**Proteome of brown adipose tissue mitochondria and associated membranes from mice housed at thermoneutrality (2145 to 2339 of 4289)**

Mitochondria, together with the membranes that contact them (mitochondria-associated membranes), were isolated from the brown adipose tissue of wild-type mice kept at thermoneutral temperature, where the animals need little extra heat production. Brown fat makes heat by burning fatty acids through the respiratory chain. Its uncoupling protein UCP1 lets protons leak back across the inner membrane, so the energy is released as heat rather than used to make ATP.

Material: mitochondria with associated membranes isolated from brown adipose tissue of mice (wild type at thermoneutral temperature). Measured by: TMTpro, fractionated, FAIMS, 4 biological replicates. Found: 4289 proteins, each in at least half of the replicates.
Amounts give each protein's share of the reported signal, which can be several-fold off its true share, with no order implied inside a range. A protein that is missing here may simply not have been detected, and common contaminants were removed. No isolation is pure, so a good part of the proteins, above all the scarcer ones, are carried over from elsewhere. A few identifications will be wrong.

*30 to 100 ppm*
gene_name	name	usual_location
Abcf3	ATP-binding cassette sub-family F member 3	
Acbd3	Golgi resident protein GCP60	Golgi and mitochondrion
Acss2	Acetyl-coenzyme A synthetase, cytoplasmic	cytoplasm and cytosol
Adck2	Uncharacterized aarF domain-containing protein kinase 2	mitochondrion and membrane
Adss2	Adenylosuccinate synthetase isozyme 2	cytoplasm and mitochondrion
Aldh1a1	Aldehyde dehydrogenase 1A1	cytoplasm and cytosol
Aldh7a1	Alpha-aminoadipic semialdehyde dehydrogenase	cytoplasm and cytosol
Aldob	Fructose-bisphosphate aldolase B	cytoplasm and cytosol
Anapc1	Anaphase-promoting complex subunit 1	
Angel2	Protein angel homolog 2	
Ano1	Anoctamin-1	apical cell membrane and presynapse
Ano10	Anoctamin-10	cell membrane
Apex1	DNA repair nuclease/redox regulator APEX1	nucleus and nucleolus
Arhgef1	Rho guanine nucleotide exchange factor 1	cytoplasm and membrane
Arhgef12	Isoform of Q8R4H2, Rho guanine nucleotide exchange factor 12	
Arl8b	ADP-ribosylation factor-like protein 8B	late endosome membrane and lysosome
Arpp19	cAMP-regulated phosphoprotein 19	cytoplasm
Atp5if1	ATPase inhibitor, mitochondrial	mitochondrion
Atpaf1	ATP synthase mitochondrial F1 complex assembly factor 1	mitochondrion
Ca1	Carbonic anhydrase 1	cytoplasm
Cars1	Cysteine--tRNA ligase, cytoplasmic	cytoplasm
Cav2	Caveolin-2	nucleus and cytoplasm
Ccdc127	Coiled-coil domain-containing protein 127	
Cdc73	Parafibromin	nucleus
Cdk5rap3	CDK5 regulatory subunit-associated protein 3	endoplasmic reticulum and cytoplasm
Cenpf	Centromere protein F	
Cep170	Centrosomal protein of 170 kDa	cytoplasm and cytoskeleton
Cgn	Cingulin	cell junction and tight junction
Chmp1b1	Charged multivesicular body protein 1B1	cytoplasm and cytosol
Clcn7	H(+)/Cl(-) exchange transporter 7	lysosome
Cltb	Clathrin light chain B	cytoplasmic vesicle membrane and membrane
Coa8	Cytochrome c oxidase assembly factor 8	mitochondrion
Col4a1	Collagen alpha-1(IV) chain	secreted and extracellular space
Cops3	COP9 signalosome complex subunit 3	cytoplasm and nucleus
Cotl1	Coactosin-like protein	cytoplasm and cytoskeleton
Cox18	Cytochrome c oxidase assembly protein COX18, mitochondrial	mitochondrion
Csnk2b	Casein kinase II subunit beta	nucleus
Csrp1	Cysteine and glycine-rich protein 1	nucleus
Ctnnbl1	Beta-catenin-like protein 1	nucleus
Cul3	Cullin-3	nucleus and Golgi
D2hgdh	D-2-hydroxyglutarate dehydrogenase, mitochondrial	mitochondrion
Ddx55	ATP-dependent RNA helicase DDX55	nucleus and nucleoplasm
Dhrs11	Dehydrogenase/reductase SDR family member 11	secreted
Dhx16	RNA helicase	
Dhx29	ATP-dependent RNA helicase DHX29	cytoplasm
Dpep1	Dipeptidase 1	apical cell membrane and cell projection
Drg1	Developmentally-regulated GTP-binding protein 1	nucleus and cytoplasm
Eloc	Elongin-C	nucleus
Emc3	ER membrane protein complex subunit 3	endoplasmic reticulum
Ensa	Alpha-endosulfine	cytoplasm
Epx	Eosinophil peroxidase	cytoplasmic granule
Erc1	ELKS/Rab6-interacting/CAST family member 1	cytoplasm and cytoskeleton
Erlin1	Erlin-1	endoplasmic reticulum
Farsa	Phenylalanine--tRNA ligase alpha subunit	cytoplasm
Fkbp2	Peptidyl-prolyl cis-trans isomerase FKBP2	endoplasmic reticulum
Galns	N-acetylgalactosamine-6-sulfatase	lysosome
Gla	Alpha-galactosidase A	lysosome
Gm56451	Predicted gene, 56451	
Gna12	Guanine nucleotide-binding protein subunit alpha-12	cell membrane and lateral cell membrane
Gnai1	Guanine nucleotide-binding protein G(i) subunit alpha-1	nucleus and cytoplasm
Gnb2	Guanine nucleotide-binding protein G(I)/G(S)/G(T) subunit beta-2	cytoplasm and perinuclear region
Golga2	Golgin subfamily A member 2	Golgi and endoplasmic reticulum
Golga4	Golgin subfamily A member 4	cytoplasm and Golgi
Gpx3	Glutathione peroxidase 3	secreted
Grb2	Growth factor receptor-bound protein 2	nucleus and cytoplasm
Hacd2	Very-long-chain (3R)-3-hydroxyacyl-CoA dehydratase 2	endoplasmic reticulum
Hebp1	Heme-binding protein 1	cytoplasm
Hnrnpd	Heterogeneous nuclear ribonucleoprotein D0	nucleus and cytoplasm
Hnrnph2	Heterogeneous nuclear ribonucleoprotein H2	nucleus and nucleoplasm
Hnrnph3	Heterogeneous nuclear ribonucleoprotein H3	
Hsd17b11	Estradiol 17-beta-dehydrogenase 11	endoplasmic reticulum and lipid droplet
Iah1	Isoamyl acetate-hydrolyzing esterase 1 homolog	
Iffo1	Non-homologous end joining factor IFFO1	nucleus and nucleoplasm
Ilf2	Interleukin enhancer-binding factor 2	nucleus and nucleolus
Insr	Insulin receptor	cell membrane and recycling endosome membrane
Isl1	Insulin gene enhancer protein ISL-1	nucleus
Itga6	Integrin alpha-6	cell membrane
Itgav	Integrin alpha-V	cell membrane and cell junction
Itgb3	Integrin beta-3	cell membrane and cell projection
Itgb5	Integrin beta-5	cell membrane
Kctd12	BTB/POZ domain-containing protein KCTD12	presynaptic cell membrane and postsynaptic cell membrane
Kif2a	Kinesin-like protein KIF2A	cytoplasm and cytoskeleton
Kpna3	Importin subunit alpha-4	cytoplasm and nucleus
Krr1	KRR1 small subunit processome component homolog	nucleus and nucleolus
Lbr	Delta(14)-sterol reductase LBR	nucleus and cytoplasm
Lman2l	VIP36-like protein	endoplasmic reticulum and Golgi
Lta4h	Leukotriene A-4 hydrolase	cytoplasm
M6pr	Cation-dependent mannose-6-phosphate receptor	lysosome
Magohb	Protein mago nashi homolog 2	nucleus
Map2k2	Dual specificity mitogen-activated protein kinase kinase 2	cytoplasm and membrane
Mcm7	DNA replication licensing factor MCM7	nucleus and chromosome
Me2	NAD-dependent malic enzyme, mitochondrial	mitochondrion
Mgme1	Mitochondrial genome maintenance exonuclease 1	mitochondrion
Mphosph10	U3 small nucleolar ribonucleoprotein protein MPP10	nucleus and nucleolus
Mrm1	rRNA methyltransferase 1, mitochondrial	mitochondrion
Mrm2	rRNA methyltransferase 2, mitochondrial	mitochondrion
Mrpl34	Large ribosomal subunit protein bL34m	mitochondrion
Mrpl35	Large ribosomal subunit protein bL35m	mitochondrion
Mrpl51	Large ribosomal subunit protein mL51	mitochondrion
Mrto4	mRNA turnover protein 4 homolog	nucleus and nucleolus
Mthfd2l	Bifunctional methylenetetrahydrofolate dehydrogenase/cyclohydrolase 2, mitochondrial	mitochondrion
Myo6	Isoform of Q64331, Unconventional myosin-6	
Myt1l	Myelin transcription factor 1-like protein	nucleus and chromosome
Naa50	N-alpha-acetyltransferase 50	cytoplasm and nucleus
Ndufa1	NADH dehydrogenase [ubiquinone] 1 alpha subcomplex subunit 1	mitochondrion
Nedd4l	E3 ubiquitin-protein ligase NEDD4-like	cytoplasm and Golgi
Nudt8	Mitochondrial coenzyme A diphosphatase NUDT8	mitochondrion
Nudt9	ADP-ribose pyrophosphatase, mitochondrial	mitochondrion
Nup155	Nuclear pore complex protein Nup155	nucleus and nuclear pore complex
Nup98	Nuclear pore complex protein Nup98-Nup96	nucleus and nuclear pore complex
Osbp	Oxysterol-binding protein 1	cytoplasm and cytosol
Palm	Paralemmin-1	cell membrane and cell projection
Paox	Peroxisomal N(1)-acetyl-spermine/spermidine oxidase	peroxisome and cytoplasm
Pde12	2',5'-phosphodiesterase 12	mitochondrion
Pdf	Peptide deformylase, mitochondrial	mitochondrion
Pdha2	Pyruvate dehydrogenase E1 component subunit alpha, testis-specific form, mitochondrial	mitochondrion
Pds5a	Sister chromatid cohesion protein PDS5 homolog A	nucleus
Pex11a	Peroxisomal membrane protein 11A	peroxisome
Pex13	Peroxisomal membrane protein PEX13	peroxisome
Pex16	Peroxisomal membrane protein PEX16	peroxisome
Phospho1	Phosphoethanolamine/phosphocholine phosphatase	extracellular vesicle
Picalm	Phosphatidylinositol-binding clathrin assembly protein	cell membrane and membrane
Plod3	Multifunctional procollagen lysine hydroxylase and glycosyltransferase LH3	rough endoplasmic reticulum and endoplasmic reticulum
Polr2a	DNA-directed RNA polymerase II subunit RPB1	nucleus and cytoplasm
Pon2	Serum paraoxonase/arylesterase 2	membrane
Ppbp	Chemokine subfamily B Cys-X-Cys	
Ppfia1	Ppfia1 protein	
Prmt1	Protein arginine N-methyltransferase 1	nucleus and nucleoplasm
Prpf31	U4/U6 small nuclear ribonucleoprotein Prp31	nucleus and cajal body
Prrc2a	Protein PRRC2A	cytoplasm and nucleus
Psip1	PC4 and SFRS1-interacting protein	nucleus
Psmb2	Proteasome subunit beta type-2	cytoplasm and nucleus
Psmb4	Proteasome subunit beta type-4	cytoplasm and nucleus
Psmd8	26S proteasome non-ATPase regulatory subunit 8	
Ptbp1	Polypyrimidine tract-binding protein 1	nucleus
Ptpn9	Tyrosine-protein phosphatase non-receptor type 9	cytoplasm
Pus1	Pseudouridylate synthase 1 homolog	nucleus and cytoplasm
Pxmp4	Peroxisomal membrane protein 4	peroxisome
Q0VG49	Uncharacterized protein C15orf61 homolog	secreted
Q9CWB7	Glutaredoxin-like protein C5orf63 homolog	
Ranbp1	Ran-specific GTPase-activating protein	
Rap1b	Ras-related protein Rap-1b	cell membrane and cytoplasm
Rap2b	Ras-related protein Rap-2b	recycling endosome membrane
Rbbp4	Histone-binding protein RBBP4	nucleus and chromosome
Rbm12	RNA-binding protein 12	nucleus
Rbm28	RNA-binding protein 28	nucleus and nucleolus
Rbm39	RNA-binding protein 39	nucleus
Rmdn2	Regulator of microtubule dynamics protein 2	membrane and cytoplasm
Rpia	Ribose-5-phosphate isomerase	
Rpusd4	Pseudouridylate synthase RPUSD4, mitochondrial	mitochondrion and nucleus
Sap18	Histone deacetylase complex subunit SAP18	nucleus and cytoplasm
Scamp3	Secretory carrier-associated membrane protein 3	membrane
Sec11a	Signal peptidase complex catalytic subunit SEC11A	endoplasmic reticulum
Sec16a	Protein transport protein Sec16A	endoplasmic reticulum and Golgi
Seh1l	Nucleoporin SEH1	chromosome and centromere
Serpinb6	Serpin B6	cytoplasm
Sh3bgrl	Adapter Sh3bgrl	cytoplasm and cytosol
Sh3bgrl3	SH3 domain-binding glutamic acid-rich-like protein 3	cytoplasm and cytosol
Sh3gl1	Endophilin-A2	cytoplasm and early endosome membrane
Sh3glb2	Endophilin-B2	cytoplasm
Sh3kbp1	SH3 domain-containing kinase-binding protein 1	cytoplasm and cytoskeleton
Shank3	SH3 and multiple ankyrin repeat domains protein 3	cytoplasm and synapse
Sin3a	Paired amphipathic helix protein Sin3a	nucleus and nucleolus
Smarce1	SWI/SNF-related matrix-associated actin-dependent regulator of chromatin subfamily E member 1	nucleus
Smc2	Structural maintenance of chromosomes protein 2	nucleus and cytoplasm
Smu1	WD40 repeat-containing protein SMU1	cytoplasm and nucleus
Snrpb2	U2 small nuclear ribonucleoprotein B''	nucleus
Sparc	SPARC	secreted and extracellular space
Srp14	Signal recognition particle 14 kDa protein	cytoplasm
Stambp	STAM-binding protein	nucleus and membrane
Stat3	Signal transducer and activator of transcription 3	cytoplasm and nucleus
Stk24	Serine/threonine-protein kinase 24	cytoplasm and nucleus
Stub1	E3 ubiquitin-protein ligase CHIP	cytoplasm and nucleus
Stx4	Syntaxin-4	cell membrane and cell projection
Sumo3	Small ubiquitin-related modifier 3	cytoplasm and nucleus
Tapbpl	Tapasin-related protein	cell membrane and endoplasmic reticulum
Tbcb	Tubulin-folding cofactor B	cytoplasm and cytoskeleton
Tcof1	Treacle protein	nucleus and nucleolus
Tgoln1	Trans-Golgi network integral membrane protein 1	cell membrane and Golgi
Them4	Acyl-coenzyme A thioesterase THEM4	cell membrane and cell projection
Thrsp	Thyroid hormone-inducible hepatic protein	nucleus and cytoplasm
Timm10b	Mitochondrial import inner membrane translocase subunit Tim10 B	mitochondrion
Tmem126b	Complex I assembly factor TMEM126B, mitochondrial	mitochondrion
Tmem192	Transmembrane protein 192	lysosome and late endosome
Tmem242	Transmembrane protein 242	mitochondrion
Tmem45b	Transmembrane protein 45B	endosome membrane and lysosome
Tmem79	Transmembrane protein 79	lysosome and Golgi
Top1mt	DNA topoisomerase I, mitochondrial	mitochondrion
Tpd52l2	Tumor protein D54	
Ube2o	(E3-independent) E2 ubiquitin-conjugating enzyme UBE2O	cytoplasm and nucleus
Ufd1	Ubiquitin recognition factor in ER-associated degradation protein 1	nucleus and cytoplasm
Unc45a	Protein unc-45 homolog A	cytoplasm and perinuclear region
Vamp8	Vesicle-associated membrane protein 8	lysosome and late endosome membrane
Vps18	Vacuolar protein sorting-associated protein 18 homolog	late endosome membrane and lysosome
Xrcc6	X-ray repair cross-complementing protein 6	nucleus and chromosome